# Proteins in feces of diabetic db/db mice: a metaproteome of diet, host and gut microbes [1-330 of 991]

Feces were collected from db/db mice, which lack a functional leptin receptor and develop obesity and type 2 diabetes. Stool proteins come from three sources: undigested feed, the host's gut lining and digestive secretions, and the gut microbiota. The material spans two treatment groups, labelled CMC and PG, sampled on day 1 and at sacrifice.

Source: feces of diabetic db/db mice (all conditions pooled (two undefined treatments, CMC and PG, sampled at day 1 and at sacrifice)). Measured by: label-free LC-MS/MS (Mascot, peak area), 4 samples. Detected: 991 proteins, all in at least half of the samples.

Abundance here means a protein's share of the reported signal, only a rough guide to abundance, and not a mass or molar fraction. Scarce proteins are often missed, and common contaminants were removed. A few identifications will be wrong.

GY1 Glycinin G1 from Glycine max — 11%
GLCA_SOYBN Beta-conglycinin, alpha chain from Glycine max — 6.9%
CG-4 Beta-conglycinin, beta chain from Glycine max — 6.5%
CG-1 Beta-conglycinin alpha' subunit from Glycine max — 5.7%
GY2 Glycinin G2 from Glycine max — 4.5%
BG Basic 7S globulin from Glycine max — 4.2%
Zg16 Zymogen granule membrane protein 16 from Mus musculus — 4.2%
GLUB4 Glutelin type-B 4 from Oryza sativa — 3.2%
GY4 Glycinin G4 from Glycine max — 2.8%
Dmbt1 Scavenger receptor cysteine-rich domain-containing protein DMBT1 from Mus musculus — 2.7%
Muc2 Mucin-2 from Mus musculus — 2.4%
GLUA2 Glutelin type-A 2 from Oryza sativa — 2%
GLUB2 Glutelin type-B 2 from Oryza sativa — 1.9%
Cela3b Chymotrypsin-like elastase family member 3B from Mus musculus — 1.7%
GY5 Glycinin G5 from Glycine max — 1.5%
Ca6 Carbonic anhydrase 6 from Mus musculus — 1.4%
Q8RVH5 Basic 7S globulin 2 from Glycine max — 1.4%
GluB1-A Glutelin type-B 1 from Oryza sativa — 1.3%
GLB1 Globulin-1 S allele from Zea mays — 1.1%
P19594 2S seed storage albumin protein from Glycine max — 1.1%
Pigr Polymeric immunoglobulin receptor from Mus musculus — 1.1%
Anxa4 Annexin A4 from Mus musculus — 0.95%
Cuzd1 CUB and zona pellucida-like domain-containing protein 1 from Mus musculus — 0.93%
gapA1 Glyceraldehyde-3-phosphate dehydrogenase 1 from Staphylococcus aureus — 0.88%
Actb Actin, cytoplasmic 1 from Mus musculus — 0.87%
Alb Albumin from Mus musculus — 0.87%
Pla2g2a Phospholipase A2, membrane associated from Mus musculus — 0.81%
tuf Elongation factor Tu from Bacteroides fragilis — 0.78%
GLUA1 Glutelin type-A 1 from Oryza sativa — 0.77%
gdh NADP-specific glutamate dehydrogenase from Corynebacterium efficiens — 0.67%
Anpep Aminopeptidase N from Mus musculus — 0.6%
GLUA3 Glutelin type-A 3 from Oryza sativa — 0.57%
XIPI Xylanase inhibitor protein 1 from Triticum aestivum — 0.55%
tuf1 Elongation factor Tu from Clostridium botulinum — 0.54%
dsdA Probable D-serine dehydratase from Carboxydothermus hydrogenoformans — 0.54%
GER3 Germin-like protein 8-2 from Oryza sativa — 0.51%
Krt8 Keratin, type II cytoskeletal 8 from Mus musculus — 0.5%
P01878 Ig alpha chain C region from Mus musculus — 0.48%
Serpina1d Alpha-1-antitrypsin 1-4 from Mus musculus — 0.46%
GY3 Glycinin G3 from Glycine max — 0.44%
Klk1 Kallikrein-1 from Mus musculus — 0.43%
P17314 Alpha-amylase/trypsin inhibitor CM3 from Triticum aestivum — 0.4%
gdhA NADP-specific glutamate dehydrogenase from Salmonella typhi — 0.36%
Amy2 Pancreatic alpha-amylase from Mus musculus — 0.36%
Cdhr2 Cadherin-related family member 2 from Mus musculus — 0.35%
groL 60 kDa chaperonin from Clostridium phytofermentans — 0.34%
SBP Sucrose-binding protein from Glycine max — 0.33%
Ctrc Chymotrypsin-C from Mus musculus — 0.33%
CHIA Endochitinase A from Zea mays — 0.33%
rpsJ Small ribosomal subunit protein uS10 from Agathobacter rectalis — 0.29%
Reg3b Regenerating islet-derived protein 3-beta from Mus musculus — 0.28%
rplL Large ribosomal subunit protein bL12 from Halothermothrix orenii — 0.27%
H4c1 Histone H4 from Mus musculus — 0.26%
rplL Large ribosomal subunit protein bL12 from Parabacteroides distasonis — 0.26%
Enpep Glutamyl aminopeptidase from Mus musculus — 0.24%
Defa20 Alpha-defensin 20 from Mus musculus — 0.23%
Muc13 Mucin-13 from Mus musculus — 0.22%
rpsD Small ribosomal subunit protein uS4 from Parabacteroides distasonis — 0.22%
gap Glyceraldehyde-3-phosphate dehydrogenase from Lactobacillus delbrueckii — 0.2%
rpsI Small ribosomal subunit protein uS9 from Agathobacter rectalis — 0.19%
Krt19 Keratin, type I cytoskeletal 19 from Mus musculus — 0.18%
tuf1 Elongation factor Tu from Anaeromyxobacter dehalogenans — 0.18%
H1-3 Histone H1.3 from Mus musculus — 0.17%
gdhB NAD-specific glutamate dehydrogenase from Bacteroides fragilis — 0.17%
rpsM Small ribosomal subunit protein uS13 from Agathobacter rectalis — 0.16%
Itln1 Intelectin-1a from Mus musculus — 0.16%
rplL Large ribosomal subunit protein bL12 from Macrococcus caseolyticus — 0.15%
tuf Elongation factor Tu from Parabacteroides distasonis — 0.15%
Prdx6 Peroxiredoxin-6 from Mus musculus — 0.15%
ATPB ATP synthase subunit beta, mitochondrial from Zea mays — 0.15%
P82900 Non-specific lipid-transfer protein 2G from Triticum aestivum — 0.15%
rpsB Small ribosomal subunit protein uS2 from Parabacteroides distasonis — 0.15%
tuf1 Elongation factor Tu from Magnetococcus marinus — 0.14%
Leg1 Protein LEG1 homolog from Mus musculus — 0.14%
Mylpf Myosin regulatory light chain 2, skeletal muscle isoform from Mus musculus — 0.14%
Pnliprp2 Pancreatic lipase-related protein 2 from Mus musculus — 0.14%
Hbz Hemoglobin subunit zeta from Mus musculus — 0.13%
rpsE Small ribosomal subunit protein uS5 from Bacteroides thetaiotaomicron — 0.13%
rpsC Small ribosomal subunit protein uS3 from Agathobacter rectalis — 0.13%
Tspan8 Tetraspanin-8 from Mus musculus — 0.13%
Cela1 Chymotrypsin-like elastase family member 1 from Mus musculus — 0.12%
rplK 50S ribosomal protein L11 from Geobacter lovleyi — 0.12%
P01088 Trypsin/factor XIIA inhibitor from Zea mays — 0.12%
ilvC Ketol-acid reductoisomerase (NADP(+)) from Synechococcus sp. — 0.12%
Serpina1b Alpha-1-antitrypsin 1-2 from Mus musculus — 0.12%
rpsL Small ribosomal subunit protein uS12 from Alkaliphilus metalliredigens — 0.11%
rpsD Small ribosomal subunit protein uS4 from Agathobacter rectalis — 0.11%
groL 60 kDa chaperonin from Eubacterium eligens — 0.11%
KTI3 Trypsin inhibitor A from Glycine max — 0.11%
tuf1 Elongation factor Tu from Geobacter sulfurreducens — 0.11%
rpsU Small ribosomal subunit protein bS21 from Agathobacter rectalis — 0.11%
Serpinb6 Serpin B6 from Mus musculus — 0.1%
mdh Malate dehydrogenase from Parabacteroides distasonis — 0.099%
tuf Elongation factor Tu from Lactobacillus gasseri — 0.097%
Prss2 Anionic trypsin-2 from Mus musculus — 0.097%
Mep1b Meprin A subunit beta from Mus musculus — 0.097%
atpA ATP synthase subunit alpha from Clostridium phytofermentans — 0.095%
msmK Multiple sugar-binding transport ATP-binding protein MsmK from Streptococcus mutans — 0.094%
ycjV Uncharacterized ABC transporter ATP-binding protein YcjV from Escherichia coli — 0.092%
fusA Elongation factor G from Clostridium phytofermentans — 0.091%
LE1 Lectin from Glycine max — 0.091%
P24296 Non-specific lipid-transfer protein from Triticum aestivum — 0.089%
Chia Acidic mammalian chitinase from Mus musculus — 0.088%
rpoC DNA-directed RNA polymerase subunit beta' from Bacteroides thetaiotaomicron — 0.088%
ppdK Pyruvate, phosphate dikinase from Clostridium symbiosum — 0.087%
rpsD Small ribosomal subunit protein uS4 from Bacteroides thetaiotaomicron — 0.082%
H3-5 Histone H3.3C from Mus musculus — 0.082%
tuf Elongation factor Tu from Porphyromonas gingivalis — 0.082%
Ldha L-lactate dehydrogenase A chain from Mus musculus — 0.082%
Ggh Gamma-glutamyl hydrolase from Mus musculus — 0.078%
rplE Large ribosomal subunit protein uL5 from Mesorhizobium japonicum — 0.076%
Cela2a Chymotrypsin-like elastase family member 2A from Mus musculus — 0.075%
Gp2 Pancreatic secretory granule membrane major glycoprotein GP2 from Mus musculus — 0.073%
pgk Phosphoglycerate kinase from Borreliella burgdorferi — 0.073%
rpmC 50S ribosomal protein L29 from Eubacterium eligens — 0.071%
P13867 Alpha-amylase/trypsin inhibitor from Zea mays — 0.069%
pgk Phosphoglycerate kinase from Clostridium botulinum — 0.069%
Txn Thioredoxin from Mus musculus — 0.069%
Ctrb1 Chymotrypsinogen B from Mus musculus — 0.067%
pgk Phosphoglycerate kinase from Lactobacillus johnsonii — 0.066%
ilvC Ketol-acid reductoisomerase (NADP(+)) from Clostridium botulinum — 0.065%
phnF HTH-type transcriptional repressor PhnF from Mycolicibacterium smegmatis — 0.064%
psd Phosphatidylserine decarboxylase proenzyme from Hahella chejuensis — 0.064%
gap Glyceraldehyde-3-phosphate dehydrogenase from Streptococcus pyogenes — 0.063%
rplL 50S ribosomal protein L7/L12 from Uncultured termite — 0.063%
P01631 Ig kappa chain V-II region 26-10 from Mus musculus — 0.062%
tuf Elongation factor Tu from Treponema denticola — 0.062%
rplC Large ribosomal subunit protein uL3 from Bacteroides thetaiotaomicron — 0.061%
Clca1 Calcium-activated chloride channel regulator 1 from Mus musculus — 0.061%
pfp Pyrophosphate--fructose 6-phosphate 1-phosphotransferase from Treponema pallidum — 0.058%
LTP3 Probable non-specific lipid-transfer protein 3 from Triticum aestivum — 0.058%
tuf Elongation factor Tu from Listeria innocua — 0.057%
groL 60 kDa chaperonin from Bacillus halodurans — 0.057%
Amy1 Alpha-amylase 1 from Mus musculus — 0.054%
rplN Large ribosomal subunit protein uL14 from Bacteroides fragilis — 0.053%
dnaK Chaperone protein DnaK from Eubacterium eligens — 0.052%
rplL Large ribosomal subunit protein bL12 from Bacteroides fragilis — 0.051%
BA_0426 Uncharacterized RNA methyltransferase BA_0426/GBAA_0426/BAS0414 from Bacillus anthracis — 0.051%
Iap Intestinal-type alkaline phosphatase from Mus musculus — 0.05%
H2bc1 Histone H2B type 1-A from Mus musculus — 0.049%
Vil1 Villin-1 from Mus musculus — 0.047%
Serpina1a Alpha-1-antitrypsin 1-1 from Mus musculus — 0.047%
OLE18 Oleosin Zm-II from Zea mays — 0.046%
rpsC 30S ribosomal protein S3 from Clostridium thermocellum — 0.046%
Ca1 Carbonic anhydrase 1 from Mus musculus — 0.043%
Clca4a Calcium-activated chloride channel regulator 4A from Mus musculus — 0.043%
rplE Large ribosomal subunit protein uL5 from Agathobacter rectalis — 0.043%
Slc25a5 ADP/ATP translocase 2 from Mus musculus — 0.043%
hutH Histidine ammonia-lyase from Streptococcus pyogenes — 0.042%
P04706 Glutelin-2 from Zea mays — 0.042%
Ascc3 Activating signal cointegrator 1 complex subunit 3 from Mus musculus — 0.042%
tuf Elongation factor Tu from Caldicellulosiruptor bescii — 0.041%
Fmr1 Fragile X messenger ribonucleoprotein 1 from Mus musculus — 0.041%
hemA Glutamyl-tRNA reductase from Acaryochloris marina — 0.041%
Pnlip Pancreatic triacylglycerol lipase from Mus musculus — 0.04%
rpmC Large ribosomal subunit protein uL29 from Agathobacter rectalis — 0.039%
msmX Oligosaccharides import ATP-binding protein MsmX from Bacillus subtilis — 0.039%
groEL Chaperonin GroEL from Carboxydothermus hydrogenoformans — 0.035%
BBR47_54150 Outer cell wall protein from Brevibacillus brevis — 0.035%
RASI Alpha-amylase/subtilisin inhibitor from Oryza sativa — 0.035%
Asah2 Neutral ceramidase from Mus musculus — 0.035%
rpoB DNA-directed RNA polymerase subunit beta from Clostridium thermocellum — 0.034%
fusA Elongation factor G from Porphyromonas gingivalis — 0.034%
dnaK Chaperone protein DnaK from Clostridium perfringens — 0.034%
Dpp4 Dipeptidyl peptidase 4 from Mus musculus — 0.033%
Os05g0140800 Glucose and ribitol dehydrogenase homolog from Oryza sativa — 0.033%
rpsL Small ribosomal subunit protein uS12 from Bacteroides fragilis — 0.033%
Anxa13 Annexin A13 from Mus musculus — 0.032%
rplB Large ribosomal subunit protein uL2 from Clostridium botulinum — 0.032%
Serpina3k Serine protease inhibitor A3K from Mus musculus — 0.03%
H4C7 Histone H4 from Zea mays — 0.03%
P16347 Endogenous alpha-amylase/subtilisin inhibitor from Triticum aestivum — 0.029%
Lgals4 Galectin-4 from Mus musculus — 0.029%
gatB Aspartyl/glutamyl-tRNA(Asn/Gln) amidotransferase subunit B from Chlorobaculum tepidum — 0.029%
Ckmt1 Creatine kinase U-type, mitochondrial from Mus musculus — 0.028%
Mme Neprilysin from Mus musculus — 0.027%
metN2 Methionine import ATP-binding protein MetN 2 from Pseudomonas aeruginosa — 0.027%
rplP 50S ribosomal protein L16 from Bacteroides vulgatus — 0.027%
pgi Glucose-6-phosphate isomerase from Clostridium phytofermentans — 0.026%
rplC Large ribosomal subunit protein uL3 from Alcanivorax borkumensis — 0.026%
rplL Large ribosomal subunit protein bL12 from Cytophaga hutchinsonii — 0.026%
Anxa11 Annexin A11 from Mus musculus — 0.025%
gdhA NADP-specific glutamate dehydrogenase from Helicobacter pylori — 0.025%
gap1 Glyceraldehyde-3-phosphate dehydrogenase 1 from Synechocystis sp. — 0.025%
glyQS Glycine--tRNA ligase from Eubacterium eligens — 0.024%
groEL Chaperonin GroEL from Clostridium botulinum — 0.024%
Jchain Immunoglobulin J chain from Mus musculus — 0.024%
ravA Regulatory ATPase RavA from Salmonella gallinarum — 0.023%
H4 Histone H4.3 from Zea mays — 0.023%
Ccdc71 Coiled-coil domain-containing protein 71 from Mus musculus — 0.022%
Naaladl1 Aminopeptidase NAALADL1 from Mus musculus — 0.022%
Dpep1 Dipeptidase 1 from Mus musculus — 0.022%
rpsM Small ribosomal subunit protein uS13 from Bacteroides thetaiotaomicron — 0.022%
Hist1h2af Histone H2A type 1-F from Mus musculus — 0.022%
rplK Large ribosomal subunit protein uL11 from Parabacteroides distasonis — 0.022%
rpoA DNA-directed RNA polymerase subunit alpha from Bacteroides thetaiotaomicron — 0.022%
Cdh17 Cadherin-17 from Mus musculus — 0.021%
PR4B Wheatwin-2 from Triticum aestivum — 0.021%
rplE Large ribosomal subunit protein uL5 from Clostridium perfringens — 0.021%
Anxa2 Annexin A2 from Mus musculus — 0.02%
P24337 Hydrophobic seed protein from Glycine max — 0.019%
pckA Phosphoenolpyruvate carboxykinase (ATP) from Bacteroides fragilis — 0.019%
fusA Elongation factor G from Parabacteroides distasonis — 0.019%
rplB Large ribosomal subunit protein uL2 from Bacteroides fragilis — 0.019%
P25096 Protein P21 from Glycine max — 0.019%
pnp Polyribonucleotide nucleotidyltransferase from Clostridium phytofermentans — 0.019%
H2ac21 Histone H2A type 2-B from Mus musculus — 0.018%
acrB Acryloyl-CoA reductase electron transfer subunit gamma from Clostridium propionicum — 0.018%
CHIB Endochitinase B from Zea mays — 0.018%
Cpa1 Carboxypeptidase A1 from Mus musculus — 0.018%
rplL Large ribosomal subunit protein bL12 from Lysinibacillus sphaericus — 0.018%
gdh NAD-specific glutamate dehydrogenase from Porphyromonas gingivalis — 0.018%
rpsG Small ribosomal subunit protein uS7 from Parabacteroides distasonis — 0.018%
Ces2c Acylcarnitine hydrolase from Mus musculus — 0.018%
Pla2g1b Phospholipase A2 from Mus musculus — 0.018%
gdhA Glutamate dehydrogenase from Bacteroides thetaiotaomicron — 0.018%
P82901 Non-specific lipid-transfer protein 2P from Triticum aestivum — 0.017%
rpsB 30S ribosomal protein S2 from Clostridium phytofermentans — 0.017%
fhs Formate--tetrahydrofolate ligase from Carboxydothermus hydrogenoformans — 0.017%
rpsB Small ribosomal subunit protein uS2 from Bacteroides thetaiotaomicron — 0.017%
rpsS Small ribosomal subunit protein uS19 from Agathobacter rectalis — 0.017%
rpsD 30S ribosomal protein S4 from Eubacterium eligens — 0.017%
groEL Chaperonin GroEL from Koribacter versatilis — 0.017%
rplV Large ribosomal subunit protein uL22 from Agathobacter rectalis — 0.017%
Vdac2 Non-selective voltage-gated ion channel VDAC2 from Mus musculus — 0.017%
S100a9 Protein S100-A9 from Mus musculus — 0.016%
rpmB Large ribosomal subunit protein bL28 from Buchnera aphidicola — 0.016%
THI1.3 Purothionin A-1 from Triticum aestivum — 0.016%
pckA Phosphoenolpyruvate carboxykinase (ATP) from Agathobacter rectalis — 0.016%
Zlp Zeamatin from Zea mays — 0.016%
fhs Formate--tetrahydrofolate ligase from Peptoclostridium difficile — 0.015%
Selenbp1 Methanethiol oxidase from Mus musculus — 0.015%
rpsD Small ribosomal subunit protein uS4 from Oenococcus oeni — 0.015%
P19656 Non-specific lipid-transfer protein from Zea mays — 0.015%
rpsI Small ribosomal subunit protein uS9 from Mycoplasma pneumoniae — 0.015%
tal Probable transaldolase from Agathobacter rectalis — 0.015%
nifJ Pyruvate-flavodoxin oxidoreductase from Klebsiella pneumoniae — 0.015%
Serpinb1a Leukocyte elastase inhibitor A from Mus musculus — 0.014%
tuf Elongation factor Tu from Azobacteroides pseudotrichonymphae — 0.014%
Serpina3m Serine protease inhibitor A3M from Mus musculus — 0.014%
dnaK Chaperone protein DnaK from Chlorobium phaeobacteroides — 0.014%
Os03g0693900 Germin-like protein 3-5 from Oryza sativa — 0.014%
Adh1 Alcohol dehydrogenase 1 from Mus musculus — 0.014%
LTP Non-specific lipid-transfer protein 1 from Oryza sativa — 0.014%
Ace Angiotensin-converting enzyme from Mus musculus — 0.013%
PROLM20 Prolamin PPROL 14P from Oryza sativa — 0.013%
araA L-arabinose isomerase from Bacillus clausii — 0.013%
rpsH 30S ribosomal protein S8 from Clostridium phytofermentans — 0.013%
rpsL Small ribosomal subunit protein uS12 from Parabacteroides distasonis — 0.013%
rpsJ 30S ribosomal protein S10 from Clostridium phytofermentans — 0.013%
pflB Formate acetyltransferase from Staphylococcus aureus — 0.012%
Cyp2c55 Cytochrome P450 2C55 from Mus musculus — 0.012%
tsf Elongation factor Ts from Lactobacillus sakei — 0.012%
rplK Large ribosomal subunit protein uL11 from Bacteroides fragilis — 0.012%
Abcb1b ATP-dependent translocase ABCB1 from Mus musculus — 0.012%
Atp1a1 Sodium/potassium-transporting ATPase subunit alpha-1 from Mus musculus — 0.012%
rplN 50S ribosomal protein L14 from Clostridium cellulolyticum — 0.012%
rplA Large ribosomal subunit protein uL1 from Porphyromonas gingivalis — 0.012%
Slc5a1 Sodium/glucose cotransporter 1 from Mus musculus — 0.011%
rplS Large ribosomal subunit protein bL19 from Clostridium tetani — 0.011%
Atp1b1 Sodium/potassium-transporting ATPase subunit beta-1 from Mus musculus — 0.011%
Enpp3 Ectonucleotide pyrophosphatase/phosphodiesterase family member 3 from Mus musculus — 0.011%
Igkc Immunoglobulin kappa constant from Mus musculus — 0.011%
OLE16 Oleosin Zm-I from Zea mays — 0.011%
H1-2 Histone H1.2 from Mus musculus — 0.011%
rpsL 30S ribosomal protein S12 from Clostridium phytofermentans — 0.011%
rplP Large ribosomal subunit protein uL16 from Parabacteroides distasonis — 0.011%
rpsH Small ribosomal subunit protein uS8 from Bacteroides thetaiotaomicron — 0.011%
Mtfmt Methionyl-tRNA formyltransferase, mitochondrial from Mus musculus — 0.011%
rplK Large ribosomal subunit protein uL11 from Porphyromonas gingivalis — 0.011%
rpsR Small ribosomal subunit protein bS18 from Bacteroides fragilis — 0.011%
Myh1 Myosin-1 from Mus musculus — 0.01%
gap Glyceraldehyde-3-phosphate dehydrogenase from Enterobacter aerogenes — 0.01%
PROLM25 13 kDa prolamin C from Oryza sativa — 0.01%
fusA Elongation factor G from Peptoclostridium difficile — 0.0099%
Ace2 Angiotensin-converting enzyme 2 from Mus musculus — 0.0098%
rpsM 30S ribosomal protein S13 from Clostridium phytofermentans — 0.0097%
fusA Elongation factor G from Bacteroides fragilis — 0.0097%
Slc25a3 Phosphate carrier protein, mitochondrial from Mus musculus — 0.0096%
H2bc18 Histone H2B type 2-B from Mus musculus — 0.0095%
Pc Pyruvate carboxylase, mitochondrial from Mus musculus — 0.0095%
rpoC DNA-directed RNA polymerase subunit beta' from Peptoclostridium difficile — 0.0094%
eno1 Enolase 1 from Lactobacillus gasseri — 0.0094%
tuf Elongation factor Tu from Hymenobacter ocellatus — 0.0094%
tufA Elongation factor Tu from Clostridium perfringens — 0.0092%
glgA Glycogen synthase from Geotalea uraniireducens — 0.0092%
tpiA Triosephosphate isomerase from Lactobacillus gasseri — 0.0092%
tuf1 Elongation factor Tu 1 from Carboxydothermus hydrogenoformans — 0.0092%
Os12g0269200 Prolamin PPROL 17D from Oryza sativa — 0.0091%
gdhA NADP-specific glutamate dehydrogenase from Escherichia coli — 0.0091%
Vdac3 Non-selective voltage-gated ion channel VDAC3 from Mus musculus — 0.0091%
Ca2 Carbonic anhydrase 2 from Mus musculus — 0.0089%
atpD ATP synthase subunit beta from Clostridium phytofermentans — 0.0089%
Uqcrh Cytochrome b-c1 complex subunit 6, mitochondrial from Mus musculus — 0.0088%
H2az1 Histone H2A.Z from Mus musculus — 0.0086%
Myl10 Myosin regulatory light chain 10 from Mus musculus — 0.0085%
groS 10 kDa chaperonin from Clostridium phytofermentans — 0.0085%
P83506 Probable non-specific lipid-transfer protein 2 from Zea mays — 0.0084%
P15290 Oxalate oxidase GF-2.8 from Triticum aestivum — 0.0083%
P81009 Defensin-like protein 2 from Zea mays — 0.0083%
Atp5f1a ATP synthase F(1) complex subunit alpha, mitochondrial from Mus musculus — 0.0083%
Cycs Cytochrome c, somatic from Mus musculus — 0.0082%
CBP2 Serine carboxypeptidase 2 from Triticum aestivum — 0.0082%
sugC Trehalose import ATP-binding protein SugC from Mycobacterium tuberculosis — 0.0082%
rpsE Small ribosomal subunit protein uS5 from Parabacteroides distasonis — 0.0081%
rpsG 30S ribosomal protein S7 from Eubacterium eligens — 0.0081%
groEL1 Chaperonin GroEL 1 from Moorella thermoacetica — 0.0081%
Xpnpep2 Xaa-Pro aminopeptidase 2 from Mus musculus — 0.0081%
rplV Large ribosomal subunit protein uL22 from Bacteroides fragilis — 0.008%
Maoa Amine oxidase [flavin-containing] A from Mus musculus — 0.0079%
Tf Serotransferrin from Mus musculus — 0.0078%
atpD ATP synthase subunit beta from Sphingopyxis alaskensis — 0.0078%
Dnpep Aspartyl aminopeptidase from Mus musculus — 0.0078%
Mrpl51 Large ribosomal subunit protein mL51 from Mus musculus — 0.0075%
rpsG Small ribosomal subunit protein uS7 from Clostridium novyi — 0.0075%
kipR HTH-type transcriptional regulator KipR from Bacillus subtilis — 0.0074%
PR4A Wheatwin-1 from Triticum aestivum — 0.0073%
Myo1a Unconventional myosin-Ia from Mus musculus — 0.0073%
Cd63 CD63 antigen from Mus musculus — 0.0072%
hbd 3-hydroxybutyryl-CoA dehydrogenase from Thermoanaerobacterium thermosaccharolyticum — 0.007%
tsf Elongation factor Ts from Mycoplasma genitalium — 0.007%
Slc26a3 Chloride anion exchanger from Mus musculus — 0.0069%
rplC Large ribosomal subunit protein uL3 from Cellvibrio japonicus — 0.0069%
Cdhr5 Cadherin-related family member 5 from Mus musculus — 0.0068%
P06330 Ig heavy chain V region AC38 205.12 from Mus musculus — 0.0067%
groEL Chaperonin GroEL from Agathobacter rectalis — 0.0066%
TIP3-1 Aquaporin TIP3-1 from Zea mays — 0.0066%
rplC Large ribosomal subunit protein uL3 from Desulforamulus reducens — 0.0065%
tal Probable transaldolase from Clostridium phytofermentans — 0.0065%
Npc1l1 NPC1-like intracellular cholesterol transporter 1 from Mus musculus — 0.0064%

Seed storage proteins from the feed lead the list, chiefly soybean glycinins and beta-conglycinins along with rice glutelins, so much of the fecal protein is undigested chow. Host contributions include mucus and secreted gut defence proteins (Muc2, Zg16, Dmbt1, Pigr, IgA), plus pancreatic enzymes such as Cela3b, Ctrc and pancreatic amylase. Bacterial proteins, for example elongation factor Tu, glyceraldehyde-3-phosphate dehydrogenase and the 60 kDa chaperonin, represent the microbiota.